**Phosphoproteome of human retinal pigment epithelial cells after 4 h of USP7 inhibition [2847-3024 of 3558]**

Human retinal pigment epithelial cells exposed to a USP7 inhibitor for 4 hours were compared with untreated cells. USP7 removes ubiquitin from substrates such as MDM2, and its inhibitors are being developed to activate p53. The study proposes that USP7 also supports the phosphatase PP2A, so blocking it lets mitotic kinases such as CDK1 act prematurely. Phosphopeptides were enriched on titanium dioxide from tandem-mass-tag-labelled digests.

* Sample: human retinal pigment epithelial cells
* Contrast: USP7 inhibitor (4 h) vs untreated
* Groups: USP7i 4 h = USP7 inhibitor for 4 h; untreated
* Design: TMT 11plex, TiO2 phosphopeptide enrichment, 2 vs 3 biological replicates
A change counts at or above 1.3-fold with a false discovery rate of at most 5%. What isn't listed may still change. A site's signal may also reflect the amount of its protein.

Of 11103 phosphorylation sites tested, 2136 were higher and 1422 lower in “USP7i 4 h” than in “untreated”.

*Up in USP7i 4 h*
* USP36 S571 – Ubiquitin carboxyl-terminal hydrolase 36 [Q9P275]; 1.6-fold, 2/2 agree
* BCLAF1 S196 – Bcl-2-associated transcription factor 1 [Q9NYF8]; 1.6-fold, 2/2 agree
* CLSPN S1316 – Claspin [Q9HAW4]; 1.6-fold, 2/2 agree
* ZDHHC5 S401 – Palmitoyltransferase ZDHHC5 [Q9C0B5]; 1.6-fold, 2/2 agree
* AHNAK2 S765 – Protein AHNAK2 [Q8IVF2]; 1.6-fold, 2/2 agree
* SPAG9 T226 – C-Jun-amino-terminal kinase-interacting protein 4 [O60271]; 1.6-fold, 2/2 agree
* MCM3 S728 – DNA replication licensing factor MCM3 [P25205]; 1.6-fold, 2/2 agree
* ABCF2 S349 – ATP-binding cassette sub-family F member 2 [Q9UG63]; 1.6-fold, 2/2 agree
* ACIN1 S365 – Apoptotic chromatin condensation inducer in the nucleus [Q9UKV3]; 1.6-fold, 2/2 agree
* TAOK3 T445 – Serine/threonine-protein kinase TAO3 [Q9H2K8]; 1.6-fold, 2/2 agree
* PLEKHO1 S239 – Pleckstrin homology domain-containing family O member 1 [Q53GL0]; 1.6-fold, 2/2 agree
* CHAMP1 S632 – Chromosome alignment-maintaining phosphoprotein 1 [Q96JM3]; 1.6-fold, 2/2 agree
* AKAP12 T1264 – A-kinase anchor protein 12 [Q02952]; 1.6-fold, 2/2 agree
* FERMT2 S159 – Fermitin family homolog 2 [Q96AC1]; 1.6-fold, 2/2 agree
* PHLDB2 S95 – Pleckstrin homology-like domain family B member 2 [Q86SQ0]; 1.6-fold, 2/2 agree
* TRIP12 S1078 – E3 ubiquitin-protein ligase TRIP12 [Q14669]; 1.6-fold, 2/2 agree
* PRKAA1 T482 – 5'-AMP-activated protein kinase catalytic subunit alpha-1 [Q13131]; 1.6-fold, 2/2 agree
* RBM17 S169 – Splicing factor 45 [Q96I25]; 1.6-fold, 2/2 agree
* CEP170 S1165 – Centrosomal protein of 170 kDa [Q5SW79]; 1.6-fold, 2/2 agree
* MAPKAPK2 T334 – MAP kinase-activated protein kinase 2 [P49137]; 1.6-fold, 2/2 agree
* NPAT S1299 – Protein NPAT [Q14207]; 1.6-fold, 2/2 agree
* RIC1 T992 – Guanine nucleotide exchange factor subunit RIC1 [Q4ADV7]; 1.6-fold, 2/2 agree
* RPL34 S12 – Large ribosomal subunit protein eL34 [P49207]; 1.6-fold, 2/2 agree
* LARP1 S766 – La-related protein 1 [Q6PKG0]; 1.6-fold, 2/2 agree
* OSBP S240 – Oxysterol-binding protein 1 [P22059]; 1.6-fold, 2/2 agree
* TAGLN S166 – Transgelin [Q01995]; 1.6-fold, 2/2 agree
* C2CD5 T339 – C2 domain-containing protein 5 [Q86YS7]; 1.6-fold, 2/2 agree
* PKP2 S154 – Plakophilin-2 [Q99959]; 1.6-fold, 2/2 agree
* LARP1 T376 – La-related protein 1 [Q6PKG0]; 1.6-fold, 2/2 agree
* LCOR S37 – Ligand-dependent corepressor [Q96JN0]; 1.6-fold, 2/2 agree
* SEC16A S2081 – Protein transport protein Sec16A [O15027]; 1.6-fold, 2/2 agree
* RAI14 S293 – Ankycorbin [Q9P0K7]; 1.6-fold, 2/2 agree
* CHCHD6 S13 – MICOS complex subunit MIC25 [Q9BRQ6]; 1.6-fold, 2/2 agree
* EPHB2 S776 – Ephrin type-B receptor 2 [P29323]; 1.6-fold, 2/2 agree
* PA2G4 S361 – Proliferation-associated protein 2G4 [Q9UQ80]; 1.6-fold, 2/2 agree
* PCM1 S1304 – Pericentriolar material 1 protein [Q15154]; 1.6-fold, 2/2 agree
* TIMELESS S1149 – Protein timeless homolog [Q9UNS1]; 1.6-fold, 2/2 agree
* IRF2BP2 S243 – Interferon regulatory factor 2-binding protein 2 [Q7Z5L9]; 1.6-fold, 2/2 agree
* SVIL S1322 – Supervillin [O95425]; 1.6-fold, 2/2 agree
* MAP4 S507 – Microtubule-associated protein 4 [P27816]; 1.6-fold, 2/2 agree
* RPS6KA4 S745 – Ribosomal protein S6 kinase alpha-4 [O75676]; 1.6-fold, 2/2 agree
* CLASP2 S536 and/or T540 and/or S541 – CLIP-associating protein 2 [O75122]; 1.6-fold, 2/2 agree
* MACF1 S1377 – Microtubule-actin cross-linking factor 1, isoforms 1/2/3/4/5 [Q9UPN3]; 1.6-fold, 2/2 agree
* DBN1 S342 – Drebrin [Q16643]; 1.6-fold, 2/2 agree
* RPL17 S111 – Large ribosomal subunit protein uL22 [P18621]; 1.6-fold, 2/2 agree
* RIPK2 S531 – Receptor-interacting serine/threonine-protein kinase 2 [O43353]; 1.6-fold, 2/2 agree
* NUMA1 T2106 – Nuclear mitotic apparatus protein 1 [Q14980]; 1.6-fold, 2/2 agree
* WNK1 S170 – Serine/threonine-protein kinase WNK1 [Q9H4A3]; 1.6-fold, 2/2 agree
* CLASP2 S994 – CLIP-associating protein 2 [O75122]; 1.6-fold, 2/2 agree
* XRCC6 S324 – X-ray repair cross-complementing protein 6 [P12956]; 1.5-fold, 2/2 agree
* NAV1 S90 – Neuron navigator 1 [Q8NEY1]; 1.5-fold, 2/2 agree
* KRT8 S15 – Keratin, type II cytoskeletal 8 [P05787]; 1.5-fold, 2/2 agree
* KPNA3 S60 – Importin subunit alpha-4 [O00505]; 1.5-fold, 2/2 agree
* KIAA1143 S115 – Uncharacterized protein KIAA1143 [Q96AT1]; 1.5-fold, 2/2 agree
* MAP1B S2327 – Microtubule-associated protein 1B [P46821]; 1.5-fold, 2/2 agree
* MKI67 S131 – Proliferation marker protein Ki-67 [P46013]; 1.5-fold, 2/2 agree
* STAU2 S440 – Double-stranded RNA-binding protein Staufen homolog 2 [Q9NUL3]; 1.5-fold, 2/2 agree
* PALM2AKAP2 S979 – PALM2-AKAP2 fusion protein [Q9Y2D5]; 1.5-fold, 2/2 agree
* AHNAK S5519 – Neuroblast differentiation-associated protein AHNAK [Q09666]; 1.5-fold, 2/2 agree
* RTF1 S697 – RNA polymerase-associated protein RTF1 homolog [Q92541]; 1.5-fold, 2/2 agree
* ANLN S661 – Anillin [Q9NQW6]; 1.5-fold, 2/2 agree
* DYNC1LI2 T376 – Cytoplasmic dynein 1 light intermediate chain 2 [O43237]; 1.5-fold, 2/2 agree
* TNS2 S820 – Tensin-2 [Q63HR2]; 1.5-fold, 2/2 agree
* EEF2 T59 – Elongation factor 2 [P13639]; 1.5-fold, 2/2 agree
* ACSL4 S674 – Long-chain-fatty-acid--CoA ligase 4 [O60488]; 1.5-fold, 2/2 agree
* RANBP2/RGPD4 S2280 – E3 SUMO-protein ligase RanBP2 [P49792]; 1.5-fold, 2/2 agree
* PRKRA T20 – Interferon-inducible double-stranded RNA-dependent protein kinase activator A [O75569]; 1.5-fold, 2/2 agree
* MRE11 S668 – Double-strand break repair protein MRE11 [P49959]; 1.5-fold, 2/2 agree
* ATRX S84 – Transcriptional regulator ATRX [P46100]; 1.5-fold, 2/2 agree
* F11R S287 – Junctional adhesion molecule A [Q9Y624]; 1.5-fold, 2/2 agree
* ARFGAP2 S432 – ADP-ribosylation factor GTPase-activating protein 2 [Q8N6H7]; 1.5-fold, 2/2 agree
* MCL1 T163 – Induced myeloid leukemia cell differentiation protein Mcl-1 [Q07820]; 1.5-fold, 2/2 agree
* EIF2A S526 – Eukaryotic translation initiation factor 2A [Q9BY44]; 1.5-fold, 2/2 agree
* EZR T332 – Ezrin [P15311]; 1.5-fold, 2/2 agree
* PALM2AKAP2 S951 – PALM2-AKAP2 fusion protein [Q9Y2D5]; 1.5-fold, 2/2 agree
* MYO9B S1267 and/or T1271 – Unconventional myosin-IXb [Q13459]; 1.5-fold, 2/2 agree
* COTL1 T141 – Coactosin-like protein [Q14019]; 1.5-fold, 2/2 agree
* RAD50 T690 – DNA repair protein RAD50 [Q92878]; 1.5-fold, 2/2 agree
* RBM7 S136 – RNA-binding protein 7 [Q9Y580]; 1.5-fold, 2/2 agree
* TNKS1BP1 S437 – 182 kDa tankyrase-1-binding protein [Q9C0C2]; 1.5-fold, 2/2 agree
* DNTTIP2 T610 – Deoxynucleotidyltransferase terminal-interacting protein 2 [Q5QJE6]; 1.5-fold, 2/2 agree
* SHROOM3 S1221 – Protein Shroom3 [Q8TF72]; 1.5-fold, 2/2 agree
* ERRFI1 S461 – ERBB receptor feedback inhibitor 1 [Q9UJM3]; 1.5-fold, 2/2 agree
* FUBP1 S140 – Far upstream element-binding protein 1 [Q96AE4]; 1.5-fold, 2/2 agree
* TRA2A S18 and/or T24 – Transformer-2 protein homolog alpha [Q13595]; 1.5-fold, 2/2 agree
* MACF1 S6967 – Microtubule-actin cross-linking factor 1, isoforms 1/2/3/4/5 [Q9UPN3]; 1.5-fold, 2/2 agree
* KIAA0930 S362 – Uncharacterized protein KIAA0930 [Q6ICG6]; 1.5-fold, 2/2 agree
* ILKAP S13 – Integrin-linked kinase-associated serine/threonine phosphatase 2C [Q9H0C8]; 1.5-fold, 2/2 agree
* KMT2D S4849 – Histone-lysine N-methyltransferase 2D [O14686]; 1.5-fold, 2/2 agree
* ARFGAP3 S212 – ADP-ribosylation factor GTPase-activating protein 3 [Q9NP61]; 1.5-fold, 2/2 agree
* NFXL1 S835 – NF-X1-type zinc finger protein NFXL1 [Q6ZNB6]; 1.5-fold, 2/2 agree
* VASP S239 – Vasodilator-stimulated phosphoprotein [P50552]; 1.5-fold, 2/2 agree
* CAVIN1 S118 – Caveolae-associated protein 1 [Q6NZI2]; 1.5-fold, 2/2 agree
* PRRC2C T1965 – Protein PRRC2C [Q9Y520]; 1.5-fold, 2/2 agree
* ASAP1 S1044 – Arf-GAP with SH3 domain, ANK repeat and PH domain-containing protein 1 [Q9ULH1]; 1.5-fold, 2/2 agree
* MAP1B T1067 – Microtubule-associated protein 1B [P46821]; 1.5-fold, 2/2 agree
* RBM14 S278 – RNA-binding protein 14 [Q96PK6]; 1.5-fold, 2/2 agree
* CRYBG3 S135 – Very large A-kinase anchor protein [Q68DQ2]; 1.5-fold, 2/2 agree
* CEP170/CEP170P1 S1306 – Centrosomal protein of 170 kDa [Q5SW79]; 1.5-fold, 2/2 agree
* NAV1 S199 – Neuron navigator 1 [Q8NEY1]; 1.5-fold, 2/2 agree
* ACLY S481 – ATP-citrate synthase [P53396]; 1.5-fold, 2/2 agree
* CUL4A S10 – Cullin-4A [Q13619]; 1.5-fold, 2/2 agree
* DOCK1 S1681 – Dedicator of cytokinesis protein 1 [Q14185]; 1.5-fold, 2/2 agree
* BAG3 S269 – BAG family molecular chaperone regulator 3 [O95817]; 1.5-fold, 2/2 agree
* AKAP11 S448 – A-kinase anchor protein 11 [Q9UKA4]; 1.5-fold, 2/2 agree
* YTHDF2 S394 – YTH domain-containing family protein 2 [Q9Y5A9]; 1.5-fold, 2/2 agree
* RTN3 S243 – Reticulon-3 [O95197]; 1.5-fold, 2/2 agree
* TRMT5 T494 – tRNA (guanine(37)-N(1))-methyltransferase [Q32P41]; 1.5-fold, 2/2 agree
* TMPO T251 – Lamina-associated polypeptide 2, isoforms beta/gamma [P42167]; 1.5-fold, 2/2 agree
* PPP1R13L S110 – RelA-associated inhibitor [Q8WUF5]; 1.5-fold, 2/2 agree
* TBK1 S716 – Serine/threonine-protein kinase TBK1 [Q9UHD2]; 1.5-fold, 2/2 agree
* ZFP36L1 S54 – mRNA decay activator protein ZFP36L1 [Q07352]; 1.5-fold, 2/2 agree
* PPP1R12C S509 – Protein phosphatase 1 regulatory subunit 12C [Q9BZL4]; 1.5-fold, 2/2 agree
* JPT2 S144 – Jupiter microtubule associated homolog 2 [Q9H910]; 1.5-fold, 2/2 agree
* VAPA S166 – Vesicle-associated membrane protein-associated protein A [Q9P0L0]; 1.5-fold, 2/2 agree
* MSH6 S41 – DNA mismatch repair protein Msh6 [P52701]; 1.5-fold, 2/2 agree
* SF3A3 T475 – Splicing factor 3A subunit 3 [Q12874]; 1.5-fold, 2/2 agree
* AHNAK T3366 – Neuroblast differentiation-associated protein AHNAK [Q09666]; 1.5-fold, 2/2 agree
* ANAPC1 S343 – Anaphase-promoting complex subunit 1 [Q9H1A4]; 1.5-fold, 2/2 agree
* WDR33 T1166 – pre-mRNA 3' end processing protein WDR33 [Q9C0J8]; 1.5-fold, 2/2 agree
* LIMD1 S423 – LIM domain-containing protein 1 [Q9UGP4]; 1.5-fold, 2/2 agree
* CAMSAP2 S1019 – Calmodulin-regulated spectrin-associated protein 2 [Q08AD1]; 1.5-fold, 2/2 agree
* PARVA S4 – Alpha-parvin [Q9NVD7]; 1.5-fold, 2/2 agree
* TRIOBP S1949 – TRIO and F-actin-binding protein [Q9H2D6]; 1.5-fold, 2/2 agree
* MARK2 S633 – Serine/threonine-protein kinase MARK2 [Q7KZI7]; 1.5-fold, 2/2 agree
* CSTF2 T317 – Cleavage stimulation factor subunit 2 [P33240]; 1.5-fold, 2/2 agree
* MADD S1239 – MAP kinase-activating death domain protein [Q8WXG6]; 1.5-fold, 2/2 agree
* PAICS S27 – Bifunctional phosphoribosylaminoimidazole carboxylase/phosphoribosylaminoimidazole succinocarboxamide synthetase [P22234]; 1.5-fold, 2/2 agree
* ZC3HAV1 S302 – Zinc finger CCCH-type antiviral protein 1 [Q7Z2W4]; 1.5-fold, 2/2 agree
* TNS2 S120 – Tensin-2 [Q63HR2]; 1.5-fold, 2/2 agree
* HNRNPK S379 – Heterogeneous nuclear ribonucleoprotein K [P61978]; 1.5-fold, 2/2 agree
* TRRAP S2054 – Transformation/transcription domain-associated protein [Q9Y4A5]; 1.5-fold, 2/2 agree
* MAP1B S2016 – Microtubule-associated protein 1B [P46821]; 1.5-fold, 2/2 agree
* HECTD1 S1567 – E3 ubiquitin-protein ligase HECTD1 [Q9ULT8]; 1.5-fold, 2/2 agree
* NCOA7 S89 – Nuclear receptor coactivator 7 [Q8NI08]; 1.5-fold, 2/2 agree
* DKC1 S485 – H/ACA ribonucleoprotein complex subunit DKC1 [O60832]; 1.5-fold, 2/2 agree
* EIF4B T500 – Eukaryotic translation initiation factor 4B [P23588]; 1.5-fold, 2/2 agree
* HJURP S473 – Holliday junction recognition protein [Q8NCD3]; 1.5-fold, 2/2 agree
* TNKS1BP1 S1138 – 182 kDa tankyrase-1-binding protein [Q9C0C2]; 1.5-fold, 2/2 agree
* PLS3 S533 – Plastin-3 [P13797]; 1.5-fold, 2/2 agree
* SAFB2 S513 – Scaffold attachment factor B2 [Q14151]; 1.5-fold, 2/2 agree
* ESYT1 S963 – Extended synaptotagmin-1 [Q9BSJ8]; 1.5-fold, 2/2 agree
* TTLL12 T20 – Tubulin--tyrosine ligase-like protein 12 [Q14166]; 1.5-fold, 2/2 agree
* DCUN1D5 S41 – DCN1-like protein 5 [Q9BTE7]; 1.5-fold, 2/2 agree
* EIF4ENIF1 S115 – Eukaryotic translation initiation factor 4E transporter [Q9NRA8]; 1.5-fold, 2/2 agree
* IKBKG S196 – NF-kappa-B essential modulator [Q9Y6K9]; 1.5-fold, 2/2 agree
* VASP S305 – Vasodilator-stimulated phosphoprotein [P50552]; 1.5-fold, 2/2 agree
* PARP4 S1186 – Protein mono-ADP-ribosyltransferase PARP4 [Q9UKK3]; 1.5-fold, 2/2 agree
* ANLN S664 – Anillin [Q9NQW6]; 1.5-fold, 2/2 agree
* BCLAF1 S315 – Bcl-2-associated transcription factor 1 [Q9NYF8]; 1.5-fold, 2/2 agree
* MDC1 S955 – Mediator of DNA damage checkpoint protein 1 [Q14676]; 1.5-fold, 2/2 agree
* EIF4H S21 – Eukaryotic translation initiation factor 4H [Q15056]; 1.5-fold, 2/2 agree
* MAP7D1 S446 – MAP7 domain-containing protein 1 [Q3KQU3]; 1.5-fold, 2/2 agree
* HNRNPM S481 – Heterogeneous nuclear ribonucleoprotein M [P52272]; 1.5-fold, 2/2 agree
* PRP4K S292 – Serine/threonine-protein kinase PRP4 homolog [Q13523]; 1.5-fold, 2/2 agree
* EFR3A S694 – Protein EFR3 homolog A [Q14156]; 1.5-fold, 2/2 agree
* ITSN2 S210 – Intersectin-2 [Q9NZM3]; 1.5-fold, 2/2 agree
* PHF3 S680 – PHD finger protein 3 [Q92576]; 1.5-fold, 2/2 agree
* UNC45A T8 – Protein unc-45 homolog A [Q9H3U1]; 1.5-fold, 2/2 agree
* SERPINB2 S89 – Plasminogen activator inhibitor 2 [P05120]; 1.5-fold, 2/2 agree
* DDX21 S13 – Nucleolar RNA helicase 2 [Q9NR30]; 1.5-fold, 2/2 agree
* PRRC2B S1132 and/or S1136 and/or S1139 – Protein PRRC2B [Q5JSZ5]; 1.5-fold, 2/2 agree
* DBNL T291 – Drebrin-like protein [Q9UJU6]; 1.5-fold, 2/2 agree
* AHNAK T3716 – Neuroblast differentiation-associated protein AHNAK [Q09666]; 1.5-fold, 2/2 agree
* HECTD1 S1544 – E3 ubiquitin-protein ligase HECTD1 [Q9ULT8]; 1.5-fold, 2/2 agree
* PLEKHA5 S933 – Pleckstrin homology domain-containing family A member 5 [Q9HAU0]; 1.5-fold, 2/2 agree
* HIVEP2 S71 – Transcription factor HIVEP2 [P31629]; 1.5-fold, 2/2 agree
* PSD3 S770 – PH and SEC7 domain-containing protein 3 [Q9NYI0]; 1.5-fold, 2/2 agree
* GTF2I S722 – General transcription factor II-I [P78347]; 1.5-fold, 2/2 agree
* ARHGEF12 S41 – Rho guanine nucleotide exchange factor 12 [Q9NZN5]; 1.5-fold, 2/2 agree
* EIF4G1 S1185 – Eukaryotic translation initiation factor 4 gamma 1 [Q04637]; 1.5-fold, 2/2 agree
* VTI1B S145 – Vesicle transport through interaction with t-SNAREs homolog 1B [Q9UEU0]; 1.5-fold, 2/2 agree
* NUP153 T699 – Nuclear pore complex protein Nup153 [P49790]; 1.5-fold, 2/2 agree
* MYH10 S1937 – Myosin-10 [P35580]; 1.5-fold, 2/2 agree
* WBP11 S600 – WW domain-binding protein 11 [Q9Y2W2]; 1.5-fold, 2/2 agree
* PRKAA1 T490 – 5'-AMP-activated protein kinase catalytic subunit alpha-1 [Q13131]; 1.5-fold, 2/2 agree
* AHNAK S201 – Neuroblast differentiation-associated protein AHNAK [Q09666]; 1.5-fold, 2/2 agree
* MARK3 S543 – MAP/microtubule affinity-regulating kinase 3 [P27448]; 1.5-fold, 2/2 agree